Homo sapiens MOB3A (MOB kinase activator 3A) (entries 1 to 157 of 314)

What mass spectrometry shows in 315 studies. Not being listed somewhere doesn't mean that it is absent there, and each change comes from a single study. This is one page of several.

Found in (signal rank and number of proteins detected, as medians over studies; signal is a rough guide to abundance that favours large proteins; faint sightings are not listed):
• mature monocyte-derived dendritic cells (Homo sapiens with human herpesvirus 1) [#550 of 3800 (1 study)]
• giant cell tumor of bone cells [#1100 of 7000 (1 study)]
• monocyte-derived mature dendritic cells (Homo sapiens with Human alphaherpesvirus 1) [#870 of 3900 (1 study)]
• monocyte-derived mature dendritic cells (Homo sapiens with Human alphaherpesvirus 2) [#890 of 3900 (1 study)]
• mature monocyte-derived dendritic cells [#890 of 3800 (1 study)]
• IMR-90 cells [#1400 of 7500 (1 study)]
• CD8+ CAR-T cells [#1300 of 6400 (1 study)]
• CD8+ T cells [#910 of 2900 (1 study)]
• mature monocyte-derived dendritic cells (Homo sapiens with human herpesvirus 2) [#1100 of 3800 (1 study)]
• monocyte-derived mature dendritic cells [#1100 of 3900 (1 study)]
• blood neutrophils [#1200 of 4000 (7 studies, 450 to 1500)]
• CD4+ CAR-T cells [#1500 of 5100 (1 study)]
• T cells [#1400 of 4200 (4 studies, 1200 to 1800)]
• memory T cells [#1600 of 5500 (1 study)]
• CD8+ T cell clones [#1200 of 2800 (1 study)]
• naive T cells [#1700 of 5400 (1 study)]
• iPSC-derived microglia [#1900 of 6500 (3 studies, 1900 to 2700)]
• HMy2.C1R cells [#2100 of 7700 (1 study)]
• MM.1S cells [#1900 of 5400 (7 studies, 1200 to 3300)]
• sputum [#1300 of 2600 (1 study)]
• HSB-2 cells [#1500 of 3300 (1 study)]
• regulatory T cells [#1500 of 3100 (1 study)]
• 2-cell embryo [#2100 of 6100 (1 study)]
• bone marrow mesenchymal stem cells [#2300 of 7100 (1 study)]
• neutrophils [#1500 of 2900 (5 studies, 870 to 1900)]
• NCI-H929 cells [#2600 of 8500 (1 study)]
• skin fibroblasts [#2400 of 7300 (2 studies, 1900 to 2900)]
• conventional CD4+ T cells [#1600 of 3000 (1 study)]
• OCI-AML2 cells [#1900 of 4400 (1 study)]
• SD-1 cells [#2200 of 5700 (1 study)]
• mesenchymal stem cells [#2300 of 6300 (1 study)]
• chronic lymphocytic leukemia cells [#1800 of 3800 (3 studies, 1300 to 2600)]
• CD4+CCR6+ T cells [#2100 of 5000 (1 study)]
• OCI cells [#1600 of 2900 (1 study)]
• intermediate monocytes [#2000 of 4100 (1 study)]
• CD4+ T cells [#2700 of 7700 (3 studies, 960 to 4400)]
• CD3+ T cells [#1700 of 3100 (1 study)]
• DAOY cells [#2600 of 7000 (1 study)]
• Ramos cells [#2600 of 6600 (3 studies, 2400 to 4500)]
• THP-1 cells [#2500 of 6100 (8 studies, middle half 2100 to 3500)]
• monocytes (Homo sapiens with Zika virus) [#1700 of 2800 (1 study)]
• THP-1 macrophages (Homo sapiens with Vaccinia virus) [#2800 of 7200 (1 study)]
• monocytes [#1800 of 2800 (1 study)]
• RPMI-8226 cells [#2600 of 6200 (2 studies, 2600 to 2700)]
• peripheral blood mononuclear cells [#2600 of 6100 (4 studies, 2400 to 3600)]
• thymus [#1900 of 3100 (1 study)]
• OCI-AML3 cells [#2200 of 4300 (3 studies, 1100 to 3800)]
• U-87 MG cells [#2500 of 5500 (2 studies, 1500 to 3500)]
• microglia [#2900 of 7200 (1 study)]
• platelets [#2200 of 3800 (2 studies, 1900 to 2400)]
• brain [#2600 of 5500 (2 studies, 1800 to 3400)]
• OKF6/TERT1 cells [#2300 of 4100 (1 study)]
• P12-ICHIKAWA cells [#2100 of 3300 (1 study)]
• low-density neutrophils [#2000 of 3200 (1 study)]
• T-ALL cells [#3100 of 7500 (1 study)]
• KYSE-270 cells [#3300 of 8300 (1 study)]
• SK-OV-3 cells [#2500 of 4800 (1 study)]
• SEM cells [#3300 of 8100 (1 study)]
• tonsil [#2600 of 5000 (1 study)]
• osteoblasts [#3100 of 7100 (1 study)]
• Jurkat cells [#3000 of 6700 (12 studies, middle half 2300 to 3400)]
• U1 cells (Homo sapiens with Human immunodeficiency virus 1) [#3000 of 6400 (1 study)]
• MOLM-13 cells [#2900 of 5800 (3 studies, 1500 to 2900)]
• MOLT-16 cells [#2200 of 3400 (1 study)]
• T2 cells [#2600 of 4700 (1 study)]
• cultured cancer cells [#3500 of 8300 (1 study)]
• GSC456 glioblastoma stem cells [#3200 of 7000 (1 study)]
• iPSC-derived endothelial cells [#3100 of 6700 (1 study)]
• K562 cells [#3200 of 6900 (3 studies, 3100 to 4100)]
• nasal mucosa [#2400 of 4000 (1 study)]
• activated CD4+ T cells [#2300 of 3400 (1 study)]
• dermal fibroblasts [#2900 of 5800 (3 studies, 2400 to 3000)]
• MV4-11 cells [#3200 of 6700 (5 studies, 1100 to 4700)]
• HL-60 cells [#3000 of 5600 (2 studies, 2900 to 3000)]
• CCRF-CEM cells [#2400 of 3600 (1 study)]
• HEL cells [#2900 of 5500 (1 study)]
• LPS141 cells [#3300 of 6600 (1 study)]
• PSN1 cells [#3800 of 8900 (1 study)]
• peripheral blood leukemia cells [#3000 of 5700 (2 studies, 2700 to 3400)]
• dermal lymphatic endothelial cells [#2700 of 4600 (1 study)]
• THP-1 macrophages [#3000 of 5200 (8 studies, middle half 2300 to 3200)]
• AML blasts [#3100 of 5800 (2 studies, 2800 to 3400)]
• MFM223 and MDA-MB-231 cells [#3400 of 6900 (1 study)]
• keratinocytes [#2600 of 4100 (2 studies, 2600 to 2700)]
• LP-1 cells [#3700 of 8100 (1 study)]
• MUTZ-3 cells [#2700 of 4200 (1 study)]
• CA1 region of hippocampus [#3000 of 5300 (1 study)]
• TEX cells [#3400 of 6800 (1 study)]
• EOL-1 cells [#3200 of 5900 (1 study)]
• macrophages [#2600 of 3900 (1 study)]
• MCF10A cells [#3800 of 8400 (2 studies, 2200 to 5500)]
• hippocampus [#3100 of 5300 (1 study)]
• medulloblastoma [#3800 of 8200 (1 study)]
• EBC-1 cells [#3600 of 7100 (1 study)]
• mobilized peripheral blood CD34+ cells [#3900 of 8300 (1 study)]
• Merkel cell carcinoma xenograft tumor (Homo sapiens with Mus musculus) [#4400 of 11000 (1 study)]
• medulloblastoma tumor [#3900 of 8300 (1 study)]
• OECM-1 cells [#3500 of 6700 (1 study)]
• HMC3 cells [#3900 of 8200 (1 study)]
• urothelial cells (Homo sapiens with BK polyomavirus) [#3700 of 7500 (1 study)]
• EGI-1 cells [#3300 of 5800 (1 study)]
• coronary artery endothelial cells [#3000 of 4800 (1 study)]
• monocyte-derived macrophages [#3300 of 5800 (4 studies, 2600 to 4500)]
• pelvis bone marrow [#3300 of 5500 (1 study)]
• urothelial cells [#3900 of 7500 (1 study)]
• foreskin fibroblasts [#3800 of 7200 (1 study)]
• head and neck squamous cell carcinoma tumor [#4300 of 9200 (1 study)]
• MDA-MB-231 cells [#3800 of 7300 (8 studies, middle half 2700 to 4500)]
• THP-1 cells (Homo sapiens with Semliki Forest virus) [#3200 of 4900 (1 study)]
• HEK293T cells [#3800 of 7200 (10 studies, middle half 3100 to 5100)]
• Caco-2 cells [#3300 of 5200 (1 study)]
• Burkitt lymphoma tumor [#3200 of 4900 (1 study)]
• vertebra [#3400 of 5700 (1 study)]
• leukemic stem/progenitor cells [#4000 of 7800 (1 study)]
• AML cells [#3600 of 6300 (2 studies, 3100 to 4100)]
• U-937 cells [#3700 of 6400 (3 studies, 3300 to 4100)]
• carotid atherosclerotic plaque [#3000 of 4400 (1 study)]
• HFF-1 cells [#3700 of 6500 (2 studies, 1800 to 5600)]
• glioma stem cells [#4200 of 8500 (2 studies, 4100 to 4400)]
• lung tumor [#3800 of 6800 (2 studies, 3600 to 4000)]
• iPSC-derived neurons [#4100 of 8100 (3 studies, 3400 to 5400)]
• OPM-2 cells [#4200 of 8100 (1 study)]
• liver sinusoidal endothelial cells [#3900 of 6800 (1 study)]
• iPSC-derived astrocytes (Homo sapiens with JC polyomavirus) [#4100 of 7600 (1 study)]
• osteosarcoma cells [#4000 of 7100 (1 study)]
• PC-3 cells [#3900 of 6900 (3 studies, 1900 to 5200)]
• A549 cells [#4300 of 8100 (3 studies, 4100 to 6000)]
• melanoma [#4100 of 7300 (1 study)]
• placenta barrier model [#4000 of 7000 (1 study)]
• JJN-3 cells [#4400 of 8400 (1 study)]
• renal proximal tubular epithelial cells (Homo sapiens with BK polyomavirus) [#4200 of 7500 (1 study)]
• peripheral blood AML blasts [#3600 of 5500 (1 study)]
• A431 cells [#4300 of 7900 (1 study)]
• HUVEC [#4200 of 7700 (2 studies, 2900 to 5600)]
• NCI-H1975 cells [#4300 of 7900 (1 study)]
• TIG-3 cells [#4100 of 6700 (1 study)]
• induced neurons [#4600 of 8700 (2 studies, 4400 to 4900)]
• SH-SY5Y cells [#4700 of 8900 (4 studies, 4400 to 5000)]
• HT-1080 cells [#4500 of 8200 (3 studies, 3200 to 5300)]
• LM2 cells [#4300 of 7400 (1 study)]
• embryonic stem cells [#4800 of 9300 (2 studies, 4300 to 5400)]
• cancer-associated fibroblasts [#4000 of 6400 (1 study)]
• jejunal mucosa [#4000 of 6400 (1 study)]
• pleura [#3800 of 5500 (1 study)]
• H441 cells [#4400 of 7600 (1 study)]
• pancreas [#4000 of 6200 (1 study)]
• 22Rv1 cells [#4000 of 6100 (2 studies, 2900 to 5000)]
• jejunal enteroids [#4200 of 6700 (1 study)]
• telencephalic organoids [#3900 of 5900 (1 study)]
• cultured breast cell line [#4300 of 6900 (1 study)]
• renal proximal tubular epithelial cells [#4400 of 7500 (1 study)]
• jejunal enterocytes [#4000 of 6200 (1 study)]
• HAP1 cells [#4400 of 7200 (4 studies, 2900 to 4600)]
• SUM159PT cells [#4100 of 6400 (2 studies, 3300 to 4900)]
• MRC-5 cells [#4000 of 5900 (1 study)]
• cerebral organoids [#4600 of 7800 (1 study)]
• ML-2 cells [#3900 of 5800 (1 study)]